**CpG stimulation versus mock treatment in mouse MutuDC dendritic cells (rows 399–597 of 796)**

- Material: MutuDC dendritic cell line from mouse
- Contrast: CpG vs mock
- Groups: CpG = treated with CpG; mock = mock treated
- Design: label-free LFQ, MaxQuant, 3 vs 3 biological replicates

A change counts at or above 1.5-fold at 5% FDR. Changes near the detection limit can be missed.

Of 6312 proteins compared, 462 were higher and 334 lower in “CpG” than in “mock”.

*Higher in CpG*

| symbol | protein id | protein name | factor | same direction in |
| --- | --- | --- | --- | --- |
| Icoslg | Q9JHJ8 | ICOS ligand | 2.7× | 3/3 |
| Cox17 | P56394 | Cytochrome c oxidase copper chaperone | 2.6× | 3/3 |
| Basp1 | Q91XV3 | Brain acid soluble protein 1 | 2.6× | 3/3 |
| Trex1 | Q91XB0 | Three-prime repair exonuclease 1 | 2.6× | 3/3 |
| Cited2 | O35740 | Cbp/p300-interacting transactivator 2 | 2.6× | 3/3 |
| Stat1 | P42225 | Signal transducer and activator of transcription 1 | 2.6× | 3/3 |
| Trim25 | Q61510 | E3 ubiquitin/ISG15 ligase TRIM25 | 2.6× | 3/3 |
| Hk2 | O08528 | Hexokinase-2 | 2.6× | 3/3 |
| Pik3r5 | Q5SW28 | Phosphoinositide 3-kinase regulatory subunit 5 | 2.6× | 3/3 |
| Fchsd2 | Q3USJ8 | F-BAR and double SH3 domains protein 2 | 2.5× | 3/3 |
| Hck | P08103 | Tyrosine-protein kinase HCK | 2.5× | 3/3 |
| Parp8 | Q3UD82 | Protein mono-ADP-ribosyltransferase PARP8 | 2.5× | 3/3 |
| Tnip1 | Q9WUU8 | TNFAIP3-interacting protein 1 | 2.5× | 3/3 |
| Egr3 | P43300 | Early growth response protein 3 | 2.5× | 2/2 |
| Dtx3l | Q3UIR3 | E3 ubiquitin-protein ligase DTX3L | 2.5× | 3/3 |
| Ncf1 | Q09014 | Neutrophil cytosol factor 1 | 2.5× | 3/3 |
| Fcgr2 | P08101 | Low affinity immunoglobulin gamma Fc region receptor II | 2.5× | 3/3 |
| Shroom3 | Q9QXN0 | Protein Shroom3 | 2.5× | 2/2 |
| F11r | O88792 | Junctional adhesion molecule A | 2.5× | 3/3 |
| Rap2a | Q80ZJ1 | Ras-related protein Rap-2a | 2.5× | 3/3 |
| Riox2 | Q8CD15 | Ribosomal oxygenase 2 | 2.4× | 3/3 |
| Pou2f2 | Q00196 | POU domain, class 2, transcription factor 2 | 2.4× | 3/3 |
| Rac2 | Q05144 | Ras-related C3 botulinum toxin substrate 2 | 2.4× | 3/3 |
| Pik3ap1 | Q9EQ32 | Phosphoinositide 3-kinase adapter protein 1 | 2.4× | 3/3 |
| Ghitm | Q91VC9 | Growth hormone-inducible transmembrane protein | 2.4× | 3/3 |
| Cdt1 | Q8R4E9 | DNA replication factor Cdt1 | 2.4× | 3/3 |
| Zeb1 | Q64318 | Zinc finger E-box-binding homeobox 1 | 2.4× | 3/3 |
| Cln3 | Q61124 | Battenin | 2.4× | 3/3 |
| Erg28 | Q9ERY9 | Ergosterol biosynthetic protein 28 homolog | 2.4× | 3/3 |
| Etnk1 | Q9D4V0 | Ethanolamine kinase 1 | 2.4× | 3/3 |
| Daxx | O35613 | Death domain-associated protein 6 | 2.4× | 3/3 |
| Gbp1 | Q01514 | Guanylate-binding protein 1 | 2.4× | 3/3 |
| Dnd1 | Q6VY05 | Dead end protein homolog 1 | 2.4× | 2/2 |
| Fbxw11 | Q5SRY7 | F-box/WD repeat-containing protein 11 | 2.4× | 3/3 |
| Trim34a | Q99PP6 | E3 ubiquitin-protein ligase TRIM34A | 2.4× | 3/3 |
| Fam177a1 | Q8BR63 | Protein FAM177A1 | 2.4× | 3/3 |
| Irf9 | Q61179 | Interferon regulatory factor 9 | 2.3× | 3/3 |
| Kdm4a | Q8BW72 | Lysine-specific demethylase 4A | 2.3× | 3/3 |
| Ptpn1 | P35821 | Tyrosine-protein phosphatase non-receptor type 1 | 2.3× | 3/3 |
| Optn | Q8K3K8 | Optineurin | 2.3× | 3/3 |
| Fem1c | Q8CEF1 | Protein fem-1 homolog C | 2.3× | 3/3 |
| Ifi211 | P0DOV1 | Interferon-activable protein 211 | 2.3× | 3/3 |
| Mink1 | Q9JM52 | Misshapen-like kinase 1 | 2.3× | 3/3 |
| Ptk2b | Q9QVP9 | Protein-tyrosine kinase 2-beta | 2.3× | 3/3 |
| Mthfr | Q9WU20 | Methylenetetrahydrofolate reductase (NADPH) | 2.3× | 3/3 |
| Gk | Q64516 | Glycerol kinase | 2.3× | 3/3 |
| Papolg | Q6PCL9 | Poly(A) polymerase gamma | 2.2× | 3/3 |
| Smap2 | Q7TN29 | Stromal membrane-associated protein 2 | 2.2× | 3/3 |
| Sp100 | O35892 | Nuclear autoantigen Sp-100 | 2.2× | 3/3 |
| Ifi205a | Q8CGE8 | Interferon-activable protein 205-A | 2.2× | 3/3 |
| Crot | Q9DC50 | Peroxisomal carnitine O-octanoyltransferase | 2.2× | 3/3 |
| Spty2d1 | Q68FG3 | Protein SPT2 homolog | 2.2× | 3/3 |
| Sos1 | Q62245 | Son of sevenless homolog 1 | 2.2× | 3/3 |
| Cdk6 | Q64261 | Cyclin-dependent kinase 6 | 2.2× | 3/3 |
| Gpcpd1 | Q8C0L9 | Glycerophosphocholine phosphodiesterase GPCPD1 | 2.2× | 3/3 |
| Ube2f | Q9CY34 | NEDD8-conjugating enzyme UBE2F | 2.2× | 3/3 |
| H2-T23 | P06339 | H-2 class I histocompatibility antigen, D-37 alpha chain | 2.2× | 3/3 |
| Arf4 | P61750 | ADP-ribosylation factor 4 | 2.2× | 3/3 |
| Itgam | P05555 | Integrin alpha-M | 2.2× | 3/3 |
| Mlxip | Q2VPU4 | MLX-interacting protein | 2.2× | 3/3 |
| Vps54 | Q5SPW0 | Vacuolar protein sorting-associated protein 54 | 2.1× | 3/3 |
| Znfx1 | Q8R151 | NFX1-type zinc finger-containing protein 1 | 2.1× | 3/3 |
| Ctsb | P10605 | Cathepsin B | 2.1× | 3/3 |
| Slfn9 | B1ARD6 | Schlafen family member 9 | 2.1× | 3/3 |
| Resf1 | Q5DTW7 | Retroelement silencing factor 1 | 2.1× | 3/3 |
| Marcksl1 | P28667 | MARCKS-related protein | 2.1× | 3/3 |
| Denr | Q9CQJ6 | Density-regulated protein | 2.1× | 3/3 |
| Trip4 | Q9QXN3 | Activating signal cointegrator 1 | 2.1× | 3/3 |
| Atp6v0a1 | Q9Z1G4 | V-type proton ATPase 116 kDa subunit a 1 | 2.1× | 3/3 |
| Spred1 | Q924S8 | Sprouty-related, EVH1 domain-containing protein 1 | 2.1× | 3/3 |
| Wasl | Q91YD9 | Actin nucleation-promoting factor WASL | 2× | 2/2 |
| Rab11fip1 | Q9D620 | Rab11 family-interacting protein 1 | 2× | 3/3 |
| Jade2 | Q6ZQF7 | E3 ubiquitin-protein ligase Jade-2 | 2× | 3/3 |
| Nck2 | O55033 | Cytoplasmic protein NCK2 | 2× | 3/3 |
| Nudt9 | Q8BVU5 | ADP-ribose pyrophosphatase, mitochondrial | 2× | 3/3 |
| Znf800 | Q0VEE6 | Zinc finger protein 800 | 2× | 3/3 |
| Pgs1 | Q8BHF7 | CDP-diacylglycerol--glycerol-3-phosphate 3-phosphatidyltransferase, mitochondrial | 2× | 3/3 |
| Pml | Q60953 | Protein PML | 1.9× | 3/3 |
| Adar | Q99MU3 | Double-stranded RNA-specific adenosine deaminase | 1.9× | 3/3 |
| Ndrg1 | Q62433 | Protein NDRG1 | 1.9× | 3/3 |
| Mllt11 | P97783 | Protein AF1q | 1.9× | 3/3 |
| Map3k1 | P53349 | Mitogen-activated protein kinase kinase kinase 1 | 1.9× | 3/3 |
| Ddx24 | Q9ESV0 | ATP-dependent RNA helicase DDX24 | 1.9× | 3/3 |
| Zfand5 | O88878 | AN1-type zinc finger protein 5 | 1.9× | 3/3 |
| Gmfg | Q9ERL7 | Glia maturation factor gamma | 1.9× | 3/3 |
| Necap1 | Q9CR95 | Adaptin ear-binding coat-associated protein 1 | 1.9× | 3/3 |
| Ptprj | Q64455 | Receptor-type tyrosine-protein phosphatase eta | 1.9× | 3/3 |
| Galnt7 | Q80VA0 | N-acetylgalactosaminyltransferase 7 | 1.9× | 3/3 |
| Slc2a6 | Q3UDF0 | Solute carrier family 2, facilitated glucose transporter member 6 | 1.9× | 3/3 |
| B2m | P01887 | Beta-2-microglobulin | 1.9× | 3/3 |
| Mif4gd | Q3UBZ5 | MIF4G domain-containing protein | 1.9× | 3/3 |
| Zfyve16 | Q80U44 | Zinc finger FYVE domain-containing protein 16 | 1.9× | 3/3 |
| Prkd2 | Q8BZ03 | Serine/threonine-protein kinase D2 | 1.9× | 3/3 |
| Atp2a3 | Q64518 | Sarcoplasmic/endoplasmic reticulum calcium ATPase 3 | 1.9× | 3/3 |
| Samd9l | Q69Z37 | Sterile alpha motif domain-containing protein 9-like | 1.9× | 3/3 |
| Ttc39b | Q8BYY4 | Tetratricopeptide repeat protein 39B | 1.9× | 3/3 |
| Inpp5b | Q8K337 | Type II inositol 1,4,5-trisphosphate 5-phosphatase | 1.9× | 3/3 |
| Itm2c | Q91VK4 | Integral membrane protein 2C | 1.9× | 3/3 |
| Psmb6 | Q60692 | Proteasome subunit beta type-6 | 1.9× | 3/3 |
| Ccdc90b | Q8C3X2 | Coiled-coil domain-containing protein 90B, mitochondrial | 1.9× | 3/3 |

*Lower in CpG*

| gene | accession | description | factor | same direction in |
| --- | --- | --- | --- | --- |
| Prr11 | Q8BHE0 | Proline-rich protein 11 | 2.1× | 3/3 |
| Adgre5 | Q9Z0M6 | Adhesion G protein-coupled receptor E5 | 2.1× | 3/3 |
| P10404 | P10404 | MLV-related proviral Env polyprotein | 2.1× | 3/3 |
| Arsb | P50429 | Arylsulfatase B | 2.1× | 3/3 |
| Rbm43 | Q99J64 | RNA-binding protein 43 | 2.1× | 3/3 |
| Tiam1 | Q60610 | Rho guanine nucleotide exchange factor TIAM1 | 2.1× | 3/3 |
| Fads1 | Q920L1 | Acyl-CoA (8-3)-desaturase | 2.1× | 3/3 |
| Chek1 | O35280 | Serine/threonine-protein kinase Chk1 | 2.1× | 3/3 |
| Ppt1 | O88531 | Palmitoyl-protein thioesterase 1 | 2.1× | 3/3 |
| Prcp | Q7TMR0 | Lysosomal Pro-X carboxypeptidase | 2.1× | 3/3 |
| Ska3 | Q8C263 | SKA complex subunit 3 | 2.1× | 3/3 |
| Cdkal1 | Q91WE6 | Threonylcarbamoyladenosine tRNA methylthiotransferase | 2.1× | 3/3 |
| Brca1 | P48754 | Breast cancer type 1 susceptibility protein homolog | 2.1× | 2/2 |
| Naa16 | Q9DBB4 | N-alpha-acetyltransferase 16, NatA auxiliary subunit | 2.1× | 3/3 |
| Aff4 | Q9ESC8 | AF4/FMR2 family member 4 | 2.1× | 3/3 |
| Tmbim6 | Q9D2C7 | Bax inhibitor 1 | 2.1× | 3/3 |
| Mrfap1 | Q9CQL7 | MORF4 family-associated protein 1 | 2.1× | 3/3 |
| Itpr3 | P70227 | Inositol 1,4,5-trisphosphate-gated calcium channel ITPR3 | 2.1× | 3/3 |
| Kif22 | Q3V300 | Kinesin-like protein KIF22 | 2.1× | 3/3 |
| P2rx7 | Q9Z1M0 | P2X purinoceptor 7 | 2.1× | 2/2 |
| Cpq | Q9WVJ3 | Carboxypeptidase Q | 2× | 3/3 |
| Nde1 | Q9CZA6 | Nuclear distribution protein nudE homolog 1 | 2× | 3/3 |
| Ttf2 | Q5NC05 | Transcription termination factor 2 | 2× | 3/3 |
| Ppp1r14a | Q91VC7 | Protein phosphatase 1 regulatory subunit 14A | 2× | 3/3 |
| Rgs14 | P97492 | Regulator of G-protein signaling 14 | 2× | 3/3 |
| Cbx6 | Q9DBY5 | Chromobox protein homolog 6 | 2× | 2/2 |
| Ssna1 | Q9JJ94 | Microtubule nucleation factor SSNA1 | 2× | 3/3 |
| Diaph3 | Q9Z207 | Protein diaphanous homolog 3 | 2× | 3/3 |
| Stx17 | Q9D0I4 | Syntaxin-17 | 2× | 3/3 |
| Uhrf1 | Q8VDF2 | E3 ubiquitin-protein ligase UHRF1 | 2× | 3/3 |
| Melk | Q61846 | Maternal embryonic leucine zipper kinase | 2× | 3/3 |
| Glg1 | Q61543 | Golgi apparatus protein 1 | 2× | 3/3 |
| Lipa | Q9Z0M5 | Lysosomal acid lipase/cholesteryl ester hydrolase | 2× | 3/3 |
| Ube2s | Q921J4 | Ubiquitin-conjugating enzyme E2 S | 2× | 3/3 |
| Cdk4 | P30285 | Cyclin-dependent kinase 4 | 2× | 3/3 |
| Ly86 | O88188 | Lymphocyte antigen 86 | 2× | 3/3 |
| Itga6 | Q61739 | Integrin alpha-6 | 2× | 3/3 |
| Foxred2 | Q3USW5 | FAD-dependent oxidoreductase domain-containing protein 2 | 2× | 3/3 |
| Aurkb | O70126 | Aurora kinase B | 2× | 3/3 |
| Shroom1 | Q5SX79 | Protein Shroom1 | 2× | 3/3 |
| Arhgap15 | Q811M1 | Rho GTPase-activating protein 15 | 2× | 3/3 |
| Fcrla | Q920A9 | Fc receptor-like A | 2× | 3/3 |
| Cep41 | Q99NF3 | Centrosomal protein of 41 kDa | 2× | 3/3 |
| Gng10 | Q9CXP8 | Guanine nucleotide-binding protein G(I)/G(S)/G(O) subunit gamma-10 | 2× | 3/3 |
| Gpbp1 | Q6NXH3 | Vasculin | 1.9× | 3/3 |
| Psap | Q61207 | Prosaposin | 1.9× | 3/3 |
| Ndc80 | Q9D0F1 | Kinetochore protein NDC80 homolog | 1.9× | 3/3 |
| Fanca | Q9JL70 | Fanconi anemia group A protein homolog | 1.9× | 3/3 |
| Rab7b | Q8VEA8 | Ras-related protein Rab-7b | 1.9× | 3/3 |
| Slc29a1 | Q9JIM1 | Equilibrative nucleoside transporter 1 | 1.9× | 3/3 |
| Pole2 | O54956 | DNA polymerase epsilon subunit 2 | 1.9× | 3/3 |
| Gng2 | P63213 | Guanine nucleotide-binding protein G(I)/G(S)/G(O) subunit gamma-2 | 1.9× | 3/3 |
| Morf4l1 | P60762 | Mortality factor 4-like protein 1 | 1.9× | 3/3 |
| Ankmy2 | Q3TPE9 | Ankyrin repeat and MYND domain-containing protein 2 | 1.9× | 3/3 |
| Plcb2 | A3KGF7 | 1-phosphatidylinositol 4,5-bisphosphate phosphodiesterase beta-2 | 1.9× | 3/3 |
| Ctla2b | P12400 | Protein CTLA-2-beta | 1.9× | 3/3 |
| Manba | Q8K2I4 | Beta-mannosidase | 1.9× | 3/3 |
| Ccna2 | P51943 | Cyclin-A2 | 1.9× | 3/3 |
| Pld4 | Q8BG07 | 5'-3' exonuclease PLD4 | 1.9× | 3/3 |
| Asah1 | Q9WV54 | Acid ceramidase | 1.9× | 3/3 |
| Ctbs | Q8R242 | Di-N-acetylchitobiase | 1.9× | 3/3 |
| Cst3 | P21460 | Cystatin-C | 1.9× | 3/3 |
| Naalad2 | Q9CZR2 | N-acetylated-alpha-linked acidic dipeptidase 2 | 1.9× | 3/3 |
| Arhgap11a | Q80Y19 | Rho GTPase-activating protein 11A | 1.9× | 3/3 |
| Creg1 | O88668 | Protein CREG1 | 1.9× | 3/3 |
| Hic1 | Q9R1Y5 | Hypermethylated in cancer 1 protein | 1.9× | 3/3 |
| Gen1 | Q8BMI4 | Flap endonuclease GEN homolog 1 | 1.9× | 2/2 |
| Slc12a7 | Q9WVL3 | Solute carrier family 12 member 7 | 1.9× | 3/3 |
| Ctnnbip1 | Q9JJN6 | Beta-catenin-interacting protein 1 | 1.9× | 3/3 |
| Kif18b | Q6PFD6 | Kinesin-like protein KIF18B | 1.8× | 3/3 |
| Arhgap18 | Q8K0Q5 | Rho GTPase-activating protein 18 | 1.8× | 3/3 |
| Eri1 | Q7TMF2 | 3'-5' exoribonuclease 1 | 1.8× | 3/3 |
| Sass6 | Q80UK7 | Spindle assembly abnormal protein 6 homolog | 1.8× | 3/3 |
| Arl2bp | Q9D385 | ADP-ribosylation factor-like protein 2-binding protein | 1.8× | 3/3 |
| Plbd1 | Q8VCI0 | Phospholipase B-like 1 | 1.8× | 3/3 |
| Kif2c | Q922S8 | Kinesin-like protein KIF2C | 1.8× | 3/3 |
| Sptbn1 | Q62261 | Spectrin beta chain, non-erythrocytic 1 | 1.8× | 3/3 |
| Ctnna1 | P26231 | Catenin alpha-1 | 1.8× | 3/3 |
| Pole4 | Q9CQ36 | DNA polymerase epsilon subunit 4 | 1.8× | 3/3 |
| Daglb | Q91WC9 | Diacylglycerol lipase-beta | 1.8× | 3/3 |
| Unc119 | Q9Z2R6 | Protein unc-119 homolog A | 1.8× | 3/3 |
| Dtx2 | Q8R3P2 | Probable E3 ubiquitin-protein ligase DTX2 | 1.8× | 3/3 |
| Rmnd5b | Q91YQ7 | E3 ubiquitin-protein transferase RMND5B | 1.8× | 3/3 |
| Rasa3 | Q60790 | Ras GTPase-activating protein 3 | 1.8× | 3/3 |
| Scrib | Q80U72 | Protein scribble homolog | 1.8× | 3/3 |
| Rchy1 | Q9CR50 | RING finger and CHY zinc finger domain-containing protein 1 | 1.8× | 3/3 |
| Haus4 | Q8BFT2 | HAUS augmin-like complex subunit 4 | 1.7× | 3/3 |
| Cetn3 | O35648 | Centrin-3 | 1.7× | 3/3 |
| Bcl6 | P41183 | B-cell lymphoma 6 protein homolog | 1.7× | 3/3 |
| Chd9 | Q8BYH8 | Chromodomain-helicase-DNA-binding protein 9 | 1.7× | 3/3 |
| Man2b2 | O54782 | Epididymis-specific alpha-mannosidase | 1.7× | 3/3 |
| Ndufs8 | Q8K3J1 | NADH dehydrogenase [ubiquinone] iron-sulfur protein 8, mitochondrial | 1.7× | 2/2 |
| Add1 | Q9QYC0 | Alpha-adducin | 1.7× | 3/3 |
| Kif11 | Q6P9P6 | Kinesin-like protein KIF11 | 1.7× | 3/3 |
| Parvb | Q9ES46 | Beta-parvin | 1.7× | 3/3 |
| E2f4 | Q8R0K9 | Transcription factor E2F4 | 1.7× | 3/3 |
| Gns | Q8BFR4 | N-acetylglucosamine-6-sulfatase | 1.7× | 3/3 |
| Elmo2 | Q8BHL5 | Engulfment and cell motility protein 2 | 1.7× | 3/3 |
| Sptan1 | P16546 | Spectrin alpha chain, non-erythrocytic 1 | 1.7× | 3/3 |